Capn5, Calpain-5 in Mus musculus

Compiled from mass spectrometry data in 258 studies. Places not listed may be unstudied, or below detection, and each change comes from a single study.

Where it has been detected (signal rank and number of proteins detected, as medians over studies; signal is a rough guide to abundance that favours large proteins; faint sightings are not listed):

  colon epithelium (Mus musculus with Citrobacter rodentium) | rank 630 of 6300 (1 study)
  primary neurons | rank 860 of 9200 (1 study)
  hepatoma cells | rank 1300 of 8600 (1 study)
  cultured hippocampal neurons | rank 970 of 4400 (1 study)
  MIN6 cells | rank 1400 of 8300 (1 study)
  glomeruli | rank 1700 of 9700 (1 study)
  hippocampal neurons | rank 1500 of 7300 (2 studies, 1100 to 2000)
  thalamus | rank 1800 of 8800 (1 study)
  reticulocytes | rank 860 of 2000 (1 study)
  glomerular endothelial cells | rank 1200 of 4000 (1 study)
  sciatic nerve | rank 1600 of 6400 (5 studies, 1100 to 2600)
  colon epithelial cells | rank 1400 of 4700 (5 studies, 940 to 1800)
  prefrontal cortex | rank 1500 of 5600 (4 studies, 1100 to 2300)
  cerebral cortex | rank 1600 of 5600 (12 studies, middle half 1400 to 2200)
  intestinal epithelial cells | rank 1900 of 7300 (1 study)
  liver endothelial cells | rank 1500 of 4100 (1 study)
  hippocampus | rank 1500 of 4500 (36 studies, middle half 1400 to 1900)
  dorsal root ganglion | rank 2100 of 7900 (3 studies, 620 to 2100)
  gastric epithelial cells | rank 1600 of 4400 (1 study)
  spinal cord | rank 1400 of 3300 (3 studies, 1200 to 2000)
  dentate gyrus | rank 1700 of 4700 (1 study)
  brain | rank 1900 of 5800 (35 studies, middle half 1600 to 2500)
  motor cortex | rank 1200 of 2100 (1 study)
  distal colon | rank 2000 of 6000 (1 study)
  kidney glomerulus | rank 2500 of 8800 (1 study)
  corpus callosum | rank 1900 of 5100 (2 studies, 1400 to 2400)
  podocytes | rank 2300 of 7400 (1 study)
  intestinal crypts | rank 1700 of 4100 (1 study)
  saliva | rank 1300 of 2200 (1 study)
  pancreatic cancer cells | rank 2400 of 7100 (1 study)
  superior mesenteric artery | rank 1400 of 2400 (1 study)
  forebrain | rank 2500 of 7600 (1 study)
  proximal colon | rank 2200 of 5900 (1 study)
  Hepa 1-6 cells | rank 2200 of 6100 (2 studies, 1700 to 2800)
  thoracic aorta | rank 2500 of 7900 (1 study)
  striatum | rank 2200 of 6100 (6 studies, 1600 to 3400)
  cortical neurons | rank 2000 of 4900 (7 studies, 1300 to 3600)
  immortalized bone marrow-derived macrophages | rank 2100 of 5100 (1 study)
  sperm | rank 2000 of 4600 (2 studies, 1300 to 2800)
  T-cell blasts | rank 2000 of 4100 (1 study)
  nucleus accumbens | rank 2200 of 5400 (1 study)
  small cell lung cancer cells | rank 2300 of 5700 (1 study)
  cortico-hippocampal neurons | rank 1900 of 3800 (1 study)
  hypothalamus | rank 2600 of 6700 (4 studies, 2200 to 3100)
  liver sinusoidal endothelial cells | rank 2600 of 6500 (1 study)
  frontal cortex | rank 2400 of 5400 (2 studies, 2200 to 2600)
  hippocampal graft (Homo sapiens with Mus musculus) | rank 2900 of 7600 (1 study)
  colon | rank 2700 of 6100 (6 studies, 2000 to 3400)
  colon (Mus musculus with Citrobacter rodentium) | rank 2400 of 4700 (1 study)
  large intestine | rank 3100 of 7300 (1 study)
  brainstem | rank 2500 of 5000 (2 studies, 2000 to 3000)
  cortex | rank 2700 of 5400 (2 studies, 1800 to 3700)
  mast cells | rank 3000 of 6600 (1 study)
  stomach | rank 3300 of 7700 (3 studies, 3200 to 5200)
  tenocytes | rank 3000 of 6200 (1 study)
  hippocampal CA pyramidal cell layer | rank 2300 of 3800 (1 study)
  glomerulus | rank 3000 of 6300 (3 studies, 1700 to 4400)
  peritoneal macrophages | rank 3200 of 6800 (1 study)
  dentate gyrus granule cell layer | rank 2400 of 3700 (1 study)
  cecum | rank 2600 of 4200 (1 study)
  mixed forebrain culture | rank 2300 of 3300 (1 study)
  Paneth cells (Mus musculus with Salmonella enterica) | rank 2700 of 4600 (1 study)
  peritoneal exudate cells | rank 2800 of 4700 (1 study)
  peritoneal mast cells | rank 2800 of 4700 (1 study)
  cortical astrocytes | rank 3300 of 6500 (1 study)
  Neuro-2a cells | rank 3500 of 7200 (2 studies, 2500 to 4500)
  lung adenocarcinoma cells | rank 3100 of 5500 (1 study)
  gastruloids | rank 2900 of 5000 (1 study)
  embryonic stem cells | rank 3400 of 6400 (10 studies, middle half 3000 to 3700)
  E0771 cells | rank 3300 of 6000 (1 study)
  cerebellum | rank 3400 of 6600 (5 studies, 1800 to 4000)
  pancreatic cancer organoids | rank 3000 of 5100 (1 study)
  epididymal white adipose tissue | rank 2900 of 4400 (1 study)
  iKras PDAC cells | rank 3100 of 5100 (1 study)
  intestinal organoids | rank 2900 of 4600 (1 study)
  pancreatic islets | rank 4000 of 8500 (2 studies, 3900 to 4200)
  NSC-34 cells | rank 3500 of 6300 (1 study)
  lung fibroblasts | rank 3700 of 7100 (1 study)
  bEnd.3 cells | rank 3300 of 5600 (1 study)
  kidney medullary cells | rank 2900 of 4200 (1 study)
  mIMCD-3 cells | rank 3200 of 5100 (2 studies, 3100 to 3300)
  paw skin | rank 3800 of 6900 (2 studies, 3400 to 4100)
  Paneth cells | rank 3100 of 4600 (1 study)
  ileum | rank 3600 of 6100 (1 study)
  IMG microglial cells | rank 4100 of 7700 (2 studies, 3700 to 4500)
  pancreas | rank 4200 of 7900 (1 study)
  bone marrow-derived macrophages | rank 3800 of 6300 (5 studies, 2700 to 4100)
  retina | rank 4100 of 7300 (3 studies, 2700 to 5300)
  kidney | rank 4300 of 8100 (4 studies, 3300 to 5500)
  lung | rank 4000 of 7000 (7 studies, 2600 to 5200)
  LM3 cells | rank 3700 of 5800 (1 study)
  spleen | rank 4400 of 8200 (6 studies, 3700 to 5100)
  subcutaneous adipose tissue | rank 4600 of 8700 (1 study)
  gonadal white adipocytes | rank 4400 of 7600 (1 study)
  small intestine | rank 4200 of 6900 (1 study)
  T cells | rank 3900 of 6100 (1 study)
  ML-1 cells | rank 4300 of 7000 (1 study)
  C2C12 cells | rank 4400 of 7200 (1 study)
  jejunum | rank 4500 of 7600 (2 studies, 3300 to 5700)
  liver | rank 4700 of 7800 (7 studies, 2400 to 6000)
  blood myeloid cells | rank 4100 of 6000 (1 study)
  visceral adipose tissue | rank 5200 of 8700 (1 study)
  intestine | rank 5100 of 8000 (1 study)
  spinal cord macrophages | rank 5400 of 8400 (1 study)
  thymus | rank 5500 of 8000 (1 study)

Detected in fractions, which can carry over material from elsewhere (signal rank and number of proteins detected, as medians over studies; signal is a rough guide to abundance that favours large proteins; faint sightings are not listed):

  dermal microvascular endothelial cells, extracellular vesicles | rank 110 of 3300 (1 study)
  HCA1 hepatocellular carcinoma cells, extracellular vesicles | rank 54 of 560 (1 study)
  urinary bladder, integral membranes | rank 160 of 1800 (1 study)
  forebrain, integral membranes | rank 280 of 1900 (1 study)
  brain, myelin | rank 240 of 1300 (2 studies, 220 to 250)
  cerebral cortex, synaptoneurosomes | rank 800 of 8600 (1 study)
  brain, membranes | rank 580 of 4300 (2 studies, 530 to 640)
  brain endothelial cells, extracellular vesicles | rank 650 of 4900 (1 study)
  spleen, integral membranes | rank 500 of 2200 (1 study)
  lung, integral membranes | rank 530 of 2200 (1 study)
  cerebral cortex, synaptic fraction | rank 480 of 1700 (1 study)
  brain and spinal cord, myelin | rank 790 of 4400 (1 study)
  spinal cord, insoluble fraction | rank 760 of 3800 (1 study)
  hippocampus, synaptosomes | rank 1100 of 6400 (2 studies, 690 to 1500)
  hippocampus, FACS-sorted mossy fiber synaptosomes | rank 710 of 2400 (1 study)
  T-cell blasts, exosomes | rank 1000 of 3500 (1 study)
  cerebral cortex, synaptosomes | rank 1400 of 6400 (2 studies, 760 to 2000)
  brain, synaptoneurosomes | rank 1200 of 4300 (1 study)
  cortical neuron neurites, neurites | rank 1200 of 4500 (1 study)
  bone marrow, membranes | rank 1800 of 8900 (1 study)
  cortical neuron soma, soma | rank 1600 of 5800 (1 study)
  striatum, synaptosomes | rank 2300 of 7800 (1 study)

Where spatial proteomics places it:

  plasma membrane | E14TG2a cells

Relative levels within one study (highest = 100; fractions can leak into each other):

  glomerular endothelial cells 100, mesangial cells 16
  brain 100, kidney 28, liver 21
  brain 100, kidney 48, liver 43
  brain 100, large intestine 56, stomach 52, lung 48, down to gonadal adipose tissue 23
  sciatic nerve 100, dorsal root ganglion 42, dorsal spinal cord 33, paw skin 18
  hippocampus 100, septum 92, striatum 77, frontal cortex 72, down to cerebellum 33
  fractions of 4T1 cells: small extracellular vesicles 100, large extracellular vesicles 15, 2800 g pellet 10, motile vesicles 4, down to blebbisomes 2

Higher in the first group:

  TLR9 ligand added vs none, in wild-type B cells stimulated with anti-IgM and anti-CD40, in splenic CD23+ B cells from mice, purified and stimulated in vitro: 3.2-fold (n=4)
  TLR9 ligand added vs none, in Rock1 knockout B cells stimulated with anti-IgM and anti-CD40, in splenic CD23+ B cells from mice, purified and stimulated in vitro: 3.2-fold (n=4)
  Hpb infection (day 14) vs naive, in mast cell ST2 cKO mice, in duodenum of adult MCPT5Cre x ST2f/f mast cell ST2 conditional knockout mice: 1.7-fold (n=4)
  sepsis-associated acute kidney injury vs sepsis without kidney injury, both 24 h after LPS, in kidney of adult male C57BL/6 mice: 1.6-fold (n=6)
  liver-specific Uox knockout vs control, in kidney of mice with hepatocyte-specific Uox deletion and control mice: 1.7-fold (n=6)
  IgE and IL-4 vs untreated, in cultured primary mouse mast cells: 1.6-fold (n=4)
  E17 vs E15.5, in polysome fraction from neocortex of CD-1 mice: 2.9-fold (n=3)
  postnatal day 15 vs day 10, in oocytes isolated from mouse ovaries: quantified only in P15 (n=6)
  cerulein-induced acute pancreatitis vs sham, in pancreas of mice: 2.9-fold (n=6)
  IFN-γ activation vs resting, in phagosomes isolated from RAW264.7 mouse macrophages: 10-fold (n=3)

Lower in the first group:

  24 h of epiblast-like cell induction vs untreated, in mouse embryonic stem cells (E14TG2a) differentiated towards epiblast-like cells: 4.1-fold (n=4)
  48 h of epiblast-like cell induction vs untreated, in mouse embryonic stem cells (E14TG2a) differentiated towards epiblast-like cells: 9.1-fold (n=4)
  72 h of epiblast-like cell induction vs untreated, in mouse embryonic stem cells (E14TG2a) differentiated towards epiblast-like cells: 6-fold (n=4)
  CHIR99021 only (PD0325901 withdrawn) for 3 days vs 2iL, in mouse E14Tg2a embryonic stem cells: quantified only in 2iL control (n=3)
  epiblast-like cells (48 h differentiation) vs naive embryonic stem cells, both wild type, in epiblast-like cells differentiated for 48 h from mouse J1 embryonic stem cells vs naive mouse J1 embryonic stem cells cultured in 2i/LIF: 4-fold (n=3)
  48 h vs 0 h, in mouse embryonic stem cell-derived gastruloids: 4.3-fold (n=3)
  72 h vs 0 h, in mouse embryonic stem cell-derived gastruloids: quantified only in 0 h (n=3)
  96 h vs 0 h, in mouse embryonic stem cell-derived gastruloids: quantified only in 0 h (n=3)
  LPS (24 h) vs untreated, in wild type cells, in immortalized adult-derived mouse microglial (IMG) cells: 2.3-fold (n=3)
  LPS (24 h) vs untreated, in Kdm5b knockout cells, in immortalized adult-derived mouse microglial (IMG) cells: 3.3-fold (n=3)
  lanifibranor (30 mg/kg, 21 days) vs vehicle, in liver of female Lal-/- (lysosomal acid lipase-deficient) mice: 1.8-fold (n=4)
  day 21 vs day 7 of osteogenic differentiation, in matrix vesicles isolated from extracellular matrix of MC3T3-E1 mouse osteoblast cultures: 1.4-fold (n=3)
  Ndufs4 knockout vs non-targeting control, in allograft tumors of mouse melanoma cells grown in C57BL/6 mice: 1.5-fold (n=4)
  cold (5 °C) vs thermoneutral (30 °C), 3 weeks, in subcutaneous white adipose tissue of male C57BL/6J mice: 1.5-fold (n=5)
  corneal abrasion (18 h) vs basal, in Pax6+/+ mice, in tears of adult female mice: 2.8-fold (n=5)
  corneal abrasion (18 h) vs basal, in Pax6+/- mutant mice, in tears of adult male mice: 1.6-fold (n=5)

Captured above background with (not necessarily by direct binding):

  FZD4-BioID pull-down vs GFP-BioID pull-down, in streptavidin pull-downs of V5-FZD4-BioID from mouse bEnd.3 brain endothelial cells vs streptavidin pull-downs of GFP-BioID from mouse bEnd.3 brain endothelial cells: 4.7-fold (n=2)
  hydroxylamine-treated vs no-hydroxylamine control, untreated cells, in acyl-biotin exchange pull-downs from immortalized mouse bone marrow-derived macrophages: quantified only in untreated HA+ (n=3)
  hydroxylamine-treated vs no-hydroxylamine control, LPS-stimulated cells, in acyl-biotin exchange pull-downs from immortalized mouse bone marrow-derived macrophages: quantified only in LPS HA+ (n=3)

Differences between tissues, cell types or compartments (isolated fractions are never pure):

  MoVes vs small EVs, in extracellular vesicles from mouse 4T1 breast cancer cells: 25-fold lower (n=3)
  MoVes vs large EVs, in extracellular vesicles from mouse 4T1 breast cancer cells: 5-fold lower (n=3)
  brain capillary fraction vs whole brain lysate, in Mus musculus: 3.3-fold lower (n=4)
  isolated brain endothelial cells vs full brain tissue, in Mus musculus: 13-fold lower (n=4)
  cerebellum vs hippocampus, males, in Mus musculus synaptic membranes: 3.5-fold lower (n=4)
  cerebellum vs frontal cortex, in Mus musculus: 2.3-fold lower (n=8)
  distal vs proximal colon epithelium, in Mus musculus: 1.6-fold higher (n=4)
  kidney vs brain, in Mus musculus: 3.6-fold lower (n=2)
  kidney vs brain, in Mus musculus: 2.1-fold lower (n=2)
  liver vs brain, in Mus musculus: 4.7-fold lower (n=2)
  liver vs brain, in Mus musculus: 2.3-fold lower (n=2)
  mesangial cells vs endothelial cells, in Mus musculus: 6.5-fold lower (n=5)
  podocytes vs endothelial cells, in Mus musculus: quantified only in endothelial (n=5)
  TIS vs parental cell lysate, in Mus musculus T-cell blasts: 18-fold higher (n=3)
  exosomes vs parental cell lysate, in Mus musculus T-cell blasts: 14-fold higher (n=3)
  exosomes vs parental cell lysate, in Mus musculus T-cell blasts: 4.5-fold higher (n=3)